Actb (Actin, cytoplasmic 1), Mus musculus (entries 1 to 230 of 460)

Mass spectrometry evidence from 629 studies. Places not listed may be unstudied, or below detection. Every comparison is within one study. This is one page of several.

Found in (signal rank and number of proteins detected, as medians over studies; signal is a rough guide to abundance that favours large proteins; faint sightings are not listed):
* hepatoma cells  rank 1 of 8600 (1 study)
* gonadal white adipocytes  rank 1 of 7600 (1 study)
* lymph node T cells  rank 1 of 7000 (1 study)
* mast cells  rank 1 of 6600 (1 study)
* MutuDC cells  rank 1 of 6400 (1 study)
* tenocytes  rank 1 of 6200 (1 study)
* AML cells  rank 1 of 5600 (1 study)
* lung tumor  rank 1 of 5500 (1 study)
* iKras PDAC cells  rank 1 of 5100 (1 study)
* pericytes  rank 1 of 5000 (1 study)
* activated CD4+ T cells  rank 1 of 4800 (1 study)
* dentate gyrus  rank 1 of 4700 (1 study)
* colon (Mus musculus with Citrobacter rodentium)  rank 1 of 4700 (1 study)
* mIMCD-3 cells  rank 1 of 4700 (1 study)
* Hoxb8-derived macrophages  rank 1 of 4300 (1 study)
* T-cell blasts  rank 1 of 4100 (1 study)
* fetal liver HSPCs  rank 1 of 3800 (1 study)
* brainstem  rank 1 of 3300 (1 study)
* granulosa cells  rank 1 of 3200 (1 study)
* 3T3-L1 adipocytes  rank 1 of 3000 (1 study)
* bone marrow-derived dendritic cells  rank 1 of 2900 (2 studies)
* RAW264.7 cells (Mus musculus with Streptococcus suis)  rank 1 of 2800 (1 study)
* bone marrow-derived dendritic cells (Mus musculus with Murine coronavirus)  rank 1 of 2600 (1 study)
* MPC3 cells  rank 1 of 2500 (1 study)
* glomeruli  rank 2 of 9700 (1 study)
* kidney glomerulus  rank 2 of 8800 (1 study)
* bone marrow-derived macrophages (Mus musculus with Mycobacterium avium)  rank 1 of 2100 (1 study)
* spinal cord macrophages  rank 2 of 8400 (1 study)
* stomach  rank 2 of 8000 (2 studies, 1 to 3)
* immortalized macrophages  rank 1 of 1900 (1 study)
* lung tumor-derived cells  rank 1 of 1800 (1 study)
* astrocytes  rank 2 of 6800 (2 studies, 1 to 3)
* peritoneal macrophages  rank 2 of 6800 (1 study)
* liver sinusoidal endothelial cells  rank 2 of 6500 (1 study)
* γδT17 cells  rank 2 of 6100 (1 study)
* B cells  rank 2 of 6000 (3 studies, 1 to 4)
* BV-2 cells  rank 2 of 6000 (3 studies, 1 to 560)
* small cell lung cancer cells  rank 2 of 5700 (1 study)
* hematopoietic stem cells  rank 1 of 1400 (2 studies)
* activated splenocytes  rank 2 of 5000 (1 study)
* Th2 cells  rank 2 of 7200 (2 studies, 1 to 4)
* preCFU-E bone marrow progenitors  rank 2 of 4400 (1 study)
* cultured hippocampal neurons  rank 2 of 4400 (1 study)
* preMegE bone marrow progenitors  rank 2 of 4200 (1 study)
* GT1-7 cells  rank 2 of 4200 (1 study)
* cortical cultures (Mus musculus with Human alphaherpesvirus 1)  rank 2 of 4100 (1 study)
* T cells  rank 2 of 4000 (3 studies, 1 to 18)
* lung neutrophils  rank 2 of 4000 (2 studies, 1 to 3)
* spleen B cells  rank 2 of 5900 (2 studies, 2 to 3)
* induced regulatory T cells  rank 2 of 3800 (1 study)
* hippocampal CA pyramidal cell layer  rank 2 of 3800 (1 study)
* MIN6 cells  rank 3 of 8300 (1 study)
* bone marrow-derived macrophages  rank 2 of 5600 (10 studies, middle half 2 to 20)
* bone marrow neutrophils  rank 2 of 3400 (3 studies, 1 to 4)
* Y1 cells  rank 2 of 3400 (1 study)
* pancreatic cancer cells  rank 3 of 7100 (1 study)
* cultured microglia  rank 3 of 7000 (1 study)
* neural stem cells  rank 2 of 3100 (3 studies, 1 to 80)
* subcutaneous adipose tissue  rank 3 of 6200 (2 studies, 2 to 4)
* J774A.1 cells  rank 3 of 5900 (1 study)
* superior mesenteric artery  rank 2 of 2400 (1 study)
* tail tendon  rank 2 of 2300 (1 study)
* C2C12 myotubes  rank 3 of 4700 (2 studies, 1 to 5)
* kidney (Mus musculus with Mouse kidney parvovirus)  rank 2 of 2100 (1 study)
* microglia  rank 4 of 6100 (8 studies, middle half 3 to 4)
* Pfa1 embryonic fibroblasts  rank 2 of 1900 (1 study)
* NIH-3T3 cells  rank 3 of 4300 (5 studies, 1 to 73)
* nucleus accumbens  rank 2 of 1900 (3 studies, 2 to 11)
* ML-1 cells  rank 4 of 7000 (1 study)
* splenic CD4+ T cells  rank 2 of 1700 (1 study)
* bone marrow inflammatory monocytes  rank 4 of 6700 (1 study)
* striatum  rank 4 of 5100 (6 studies, 1 to 180)
* embryonic fibroblasts  rank 4 of 6400 (15 studies, middle half 1 to 8)
* immortalized bone marrow-derived macrophages  rank 3 of 3500 (3 studies, 2 to 6)
* mini-oocytes  rank 4 of 6000 (1 study)
* cerebellum  rank 3 of 3400 (5 studies, 1 to 23)
* BMA3.1A7 cells  rank 4 of 5500 (1 study)
* kidney  rank 4 of 5300 (16 studies, middle half 3 to 15)
* blood progenitor cells  rank 5 of 8300 (1 study)
* cortical thymic epithelial cells  rank 3 of 2900 (1 study)
* Ba/F3 cells  rank 4 of 4900 (3 studies, 3 to 5)
* muscle satellite cells  rank 3 of 2700 (1 study)
* Hoxb8 progenitor cells  rank 4 of 4800 (1 study)
* bone marrow pro/pre-B cells  rank 4 of 4200 (1 study)
* splenic red pulp macrophages  rank 5 of 6400 (1 study)
* visceral adipose tissue  rank 5 of 6300 (2 studies, 4 to 6)
* RAW264.7 cells  rank 4 of 5100 (4 studies, 1 to 7)
* somatosensory cortex  rank 1 of 250 (1 study)
* Hoxb8-derived neutrophils  rank 4 of 3900 (1 study)
* dentate gyrus granule cell layer  rank 4 of 3700 (1 study)
* spleen  rank 6 of 6800 (10 studies, middle half 3 to 60)
* lung  rank 5 of 5000 (11 studies, middle half 3 to 17)
* cerebral cortex  rank 5 of 5000 (9 studies, middle half 3 to 9)
* brain endothelial cells  rank 4 of 3100 (5 studies, 2 to 5)
* testis  rank 5 of 4800 (6 studies, 1 to 36)
* CD4+ T cells  rank 6 of 6600 (8 studies, middle half 2 to 260)
* type II pneumocytes  rank 3 of 1600 (1 study)
* glomerulus  rank 6 of 6300 (3 studies, 3 to 10)
* thoracic aorta  rank 5 of 4400 (2 studies, 2 to 8)
* neuroblastoma tumor  rank 7 of 8200 (2 studies, 4 to 10)
* naive CD8+ T cells  rank 6 of 4700 (2 studies, 4 to 7)
* brain  rank 6 of 5000 (25 studies, middle half 3 to 19)
* hematopoietic progenitor cells  rank 7 of 6600 (1 study)
* embryonic stem cells  rank 6 of 5400 (12 studies, middle half 5 to 160)
* oocytes  rank 4 of 2000 (7 studies, 1 to 11)
* activated B cells  rank 8 of 7800 (2 studies, 6 to 10)
* monocytic MDSCs  rank 4 of 1900 (1 study)
* colon  rank 6 of 3300 (8 studies, middle half 4 to 59)
* CD8+ T cells  rank 8 of 6800 (9 studies, middle half 3 to 92)
* splenic marginal zone B cells  rank 7 of 4900 (1 study)
* marginal zone B cells  rank 7 of 4900 (1 study)
* lacrimal gland  rank 4 of 1500 (1 study)
* hippocampus  rank 6 of 3300 (27 studies, middle half 2 to 16)
* gastric epithelial cells  rank 7 of 4400 (1 study)
* synovial fluid cells  rank 6 of 3100 (1 study)
* cortex  rank 4 of 1600 (2 studies, 1 to 8)
* corpus callosum  rank 8 of 5100 (2 studies, 4 to 12)
* alveolar type 2 cells  rank 7 of 3700 (1 study)
* blood basophils  rank 7 of 3700 (1 study)
* hepatocytes  rank 7 of 3600 (2 studies, 3 to 11)
* B16 cells  rank 9 of 5600 (1 study)
* medial prefrontal cortex  rank 6 of 2400 (1 study)
* spinal cord  rank 7 of 3300 (6 studies, 1 to 10)
* dendritic cells  rank 3 of 560 (1 study)
* sciatic nerve  rank 8 of 3900 (2 studies, 1 to 15)
* ovary  rank 11 of 6900 (2 studies, 2 to 20)
* Paneth cells  rank 9 of 4600 (1 study)
* lung endothelial cells  rank 4 of 900 (1 study)
* epididymal white adipose tissue  rank 10 of 4800 (3 studies, 7 to 550)
* Paneth cells (Mus musculus with Salmonella enterica)  rank 10 of 4600 (1 study)
* LLC cells  rank 11 of 5500 (1 study)
* skin  rank 8 of 2700 (3 studies, 1 to 9)
* lung fibroblasts  rank 13 of 7100 (1 study)
* pluripotent stem cells  rank 13 of 7000 (1 study)
* tendon  rank 6 of 1200 (2 studies, 4 to 7)
* ventral tegmental area  rank 9 of 3200 (1 study)
* Hepa 1-6 cells  rank 13 of 6100 (2 studies, 2 to 24)
* AML12 cells  rank 11 of 3900 (2 studies, 5 to 17)
* intestine  rank 14 of 6000 (4 studies, 2 to 97)
* MC3T3 cells  rank 4 of 480 (1 study)
* jejunum  rank 14 of 5400 (3 studies, 4 to 550)
* humerus  rank 3 of 240 (1 study)
* prefrontal cortex  rank 14 of 5600 (2 studies, 1 to 28)
* aorta  rank 11 of 3200 (4 studies, 5 to 21)
* thalamus  rank 19 of 8800 (1 study)
* intestinal dendritic cells  rank 5 of 580 (1 study)
* neural progenitor cells  rank 7 of 1100 (1 study)
* aortic arch  rank 9 of 1700 (1 study)
* neural retina  rank 18 of 6200 (2 studies, 10 to 25)
* colon epithelial cells  rank 18 of 5800 (4 studies, 7 to 220)
* heart endothelial cells  rank 7 of 820 (1 study)
* skeletal muscle endothelial cells  rank 7 of 810 (1 study)
* seminal vesicle  rank 6 of 560 (1 study)
* retina  rank 16 of 3800 (10 studies, middle half 10 to 30)
* kidney cortex  rank 11 of 1700 (1 study)
* cytotoxic T cells  rank 27 of 6600 (5 studies, 1 to 210)
* small intestine  rank 29 of 6900 (1 study)
* lens fiber cells  rank 17 of 2300 (1 study)
* periodontal ligament  rank 10 of 500 (1 study)
* sperm  rank 30 of 4200 (3 studies, 12 to 37)
* primary neurons  rank 46 of 9200 (1 study)
* kidney tubules  rank 40 of 6100 (2 studies, 4 to 76)
* bone marrow  rank 41 of 5700 (2 studies, 9 to 73)
* embryo head  rank 49 of 7400 (1 study)
* liver  rank 36 of 4000 (60 studies, middle half 18 to 190)
* mammary tumor cells  rank 31 of 2700 (1 study)
* C2C12 cells  rank 5 of 70 (1 study)
* pancreatic islets  rank 51 of 5900 (5 studies, 6 to 1300)
* frontal cortex  rank 36 of 2800 (2 studies, 18 to 55)
* cone photoreceptors  rank 25 of 1100 (1 study)
* Th17 cells  rank 53 of 4600 (2 studies, 2 to 100)
* feces  rank 25 of 990 (1 study)
* pancreas  rank 56 of 4800 (4 studies, 26 to 580)
* sublingual gland  rank 55 of 3900 (1 study)
* RIL-175 cells  rank 40 of 1900 (1 study)
* thymus  rank 86 of 7900 (2 studies, 5 to 170)
* cortical GFP-negative cells  rank 67 of 4700 (1 study)
* cortical cultures  rank 51 of 2700 (2 studies, 1 to 100)
* B16-F10 cells  rank 87 of 7400 (1 study)
* Hoxb8-FL cells  rank 54 of 2600 (1 study)
* rod photoreceptors  rank 35 of 1100 (1 study)
* Renca cells  rank 38 of 920 (1 study)
* colon epithelium (Mus musculus with Citrobacter rodentium)  rank 100 of 6300 (1 study)
* submandibular gland  rank 80 of 3900 (1 study)
* lineage-negative bone marrow cells  rank 84 of 4000 (1 study)
* amniotic fluid  rank 31 of 530 (1 study)
* gastrocnemius muscle  rank 78 of 3000 (4 studies, 47 to 170)
* intestinal smooth muscle  rank 48 of 960 (1 study)
* brown adipose tissue  rank 100 of 3600 (6 studies, 22 to 930)
* peritoneal exudate cells  rank 120 of 4700 (1 study)
* full-grown oocytes  rank 100 of 3200 (2 studies, 12 to 190)
* alveolar macrophages  rank 120 of 4000 (1 study)
* right ventricle  rank 110 of 3500 (2 studies, 110 to 120)
* osteoclasts  rank 120 of 3400 (1 study)
* left ventricle  rank 110 of 2400 (3 studies, 110 to 120)
* MII oocytes  rank 170 of 5200 (3 studies, 7 to 1600)
* peritoneal fluid  rank 31 of 160 (1 study)
* heart  rank 140 of 3000 (22 studies, middle half 66 to 250)
* J774A.1 macrophages  rank 26 of 98 (1 study)
* gastruloids  rank 200 of 5000 (1 study)
* skeletal muscle  rank 160 of 2700 (10 studies, middle half 53 to 230)
* intestinal villus  rank 99 of 1000 (1 study)
* morula  rank 200 of 4300 (2 studies, 140 to 260)
* muscle  rank 180 of 3500 (3 studies, 10 to 220)
* quadriceps muscle  rank 210 of 4400 (2 studies, 100 to 320)
* flexor digitorum brevis muscle  rank 140 of 1700 (1 study)
* CLU177 cells  rank 220 of 4100 (1 study)
* plantaris muscle  rank 60 of 300 (1 study)
* liver-recruited macrophages  rank 240 of 4600 (1 study)
* urine  rank 89 of 600 (2 studies, 83 to 95)
* natural killer cells  rank 260 of 4600 (2 studies, 1 to 530)
* intestinal crypt (Paneth cell-enriched)  rank 130 of 1000 (1 study)
* CT26 cells  rank 200 of 2100 (1 study)
* embryo  rank 320 of 5400 (2 studies, 110 to 520)
* liver endothelial cells  rank 280 of 4100 (1 study)
* fibroblasts  rank 360 of 6400 (2 studies, 14 to 710)
* Purkinje cells  rank 230 of 2600 (1 study)
* cecum  rank 300 of 4200 (1 study)
* triceps brachii muscle  rank 210 of 2000 (1 study)
* soleus muscle  rank 180 of 1200 (4 studies, 93 to 430)
* bone marrow monocytes  rank 350 of 4100 (1 study)
* extensor digitorum longus muscle  rank 230 of 1600 (1 study)
* cochlea  rank 200 of 1300 (1 study)
* blood serum  rank 95 of 250 (3 studies, 73 to 100)
* LSK hematopoietic stem and progenitor cells  rank 250 of 1500 (1 study)
* posterior presomitic mesoderm  rank 600 of 7400 (1 study)
* blastocyst  rank 500 of 5100 (2 studies, 340 to 660)
* 1-cell embryo  rank 360 of 2500 (1 study)
* intestinal organoids  rank 400 of 2700 (1 study)
* afferent mesenteric lymph  rank 160 of 330 (1 study)